APA1 – Protein APA1, Saccharomyces cerevisiae

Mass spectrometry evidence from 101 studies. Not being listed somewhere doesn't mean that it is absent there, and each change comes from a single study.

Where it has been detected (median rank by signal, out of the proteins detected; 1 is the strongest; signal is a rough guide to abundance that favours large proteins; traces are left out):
  cultured cells | #350 of 2800 (92 studies, middle half 270 to 480)
  colonies | #440 of 2500 (1 study)
  meiotic cells | #480 of 2600 (1 study)

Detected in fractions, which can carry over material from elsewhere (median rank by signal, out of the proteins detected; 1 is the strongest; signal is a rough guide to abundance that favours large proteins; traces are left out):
  cultured cells, ribosomes | #89 of 1900 (1 study)
  cultured cells, nucleus | #170 of 3300 (1 study)
  cultured cells, cytosol | #170 of 2600 (1 study)
  cultured cells, soluble fraction | #200 of 2700 (3 studies, 120 to 430)
  cultured cells, 12,000 g pellet | #440 of 3600 (1 study)
  cultured cells, 24,000 g pellet | #440 of 3400 (1 study)
  cultured cells, 3,000 g pellet | #540 of 3900 (1 study)
  cultured cells, 1,000 g pellet | #550 of 3900 (1 study)
  cultured cells, 6,000 g pellet | #590 of 4000 (1 study)
  cultured cells, insoluble fraction | #580 of 3000 (2 studies, 560 to 600)
  cultured cells, chromatin | #740 of 4000 (1 study)
  cultured cells, mitochondria | #1100 of 4100 (1 study)

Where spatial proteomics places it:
  cytosol | yeast cells

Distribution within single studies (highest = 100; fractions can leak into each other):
  fractions of cultured cells: whole 100, crude membranes 12, carbonate-washed membranes 8, ER membranes, Rtn1 immunoisolation 4
  fractions of cultured cells: 50 kDa filter retentate 100, 100 kDa filter retentate 78, 30 kDa filter retentate 25
  fractions of cultured cells: cytosol 100, 3,000 g pellet 27, 1,000 g pellet 24, 6,000 g pellet 21, down to 78,000 g pellet 6

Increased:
  nitrogen limitation (C/N 30) vs carbon limitation — Saccharomyces cerevisiae chemostat cultures at dilution rate 0.2 per hour — 1.7x (n=2)
  nitrogen limitation (C/N 50) vs carbon limitation — Saccharomyces cerevisiae chemostat cultures at dilution rate 0.2 per hour — 1.9x (n=2)
  heat stress 37 °C for 30 min vs 25 °C, both with bortezomib — Saccharomyces cerevisiae cells in culture, treated with bortezomib — 1.5x (n=3)
  heat stress 42 °C for 30 min vs 25 °C, both with bortezomib — Saccharomyces cerevisiae cells in culture, treated with bortezomib — 1.6x (n=3)
  Zeocin vs untreated, in wild-type cells — chromatin fraction of alpha-factor G1-arrested Saccharomyces cerevisiae cells — 1.3x (n=3)
  42 °C for 60 min vs 25 °C, wild type — Saccharomyces cerevisiae cells — 2.1x (n=3)
  42 °C for 30 min vs 25 °C, control strain — Saccharomyces cerevisiae anchor-away strain cells — 2.5x (n=3)
  42 °C for 30 min vs 25 °C, Hsf1-depleted Msn2/4-deleted cells — Saccharomyces cerevisiae anchor-away strain cells — 3.4x (n=3)

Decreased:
  46 °C for 10 min vs 25 °C — soluble fraction of Saccharomyces cerevisiae cultures — 6x (n=3)
  46 °C for 30 min vs 25 °C — soluble fraction of Saccharomyces cerevisiae cultures — 17x (n=3)
  replicatively aged vs young cells, both under caloric restriction — whole-cell extracts of Saccharomyces cerevisiae cells sorted by replicative age — 2.5x (n=3)
  Hsf1 depletion with Msn2/Msn4 deletion vs wild type, at 42 °C for 60 min — Saccharomyces cerevisiae cells — 3.6x (n=3)
  ethanol vs glucose as carbon source, wild type — Saccharomyces cerevisiae cells — 2.8x (n=4)

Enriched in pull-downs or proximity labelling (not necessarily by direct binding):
  wild-type uS5-FTP pull-down vs FTP alone — FTP affinity purifications from Saccharomyces cerevisiae cells — quantified only in uS5 wild type (n=4)

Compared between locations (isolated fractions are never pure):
  Elo3-isolated ER membranes vs whole cell lysate — Saccharomyces cerevisiae cells expressing Elo3 bait grown in SCD complete medium — 5.3x lower (n=3)
  Rtn1-isolated ER membranes vs whole cell lysate — Saccharomyces cerevisiae cells expressing Rtn1 bait grown in SCD complete medium — 4.4x lower (n=3)

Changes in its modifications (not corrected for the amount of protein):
  T60 phosphorylation (P16550): nitrogen starvation vs exponential growth, wild type — Saccharomyces cerevisiae wild-type cells grown in synthetic dextrose complete medium — 1.6x higher (n=6)
  T60 phosphorylation (P16550): starvation vs exponential growth — Saccharomyces cerevisiae BY4741 cells — 19x higher (n=2)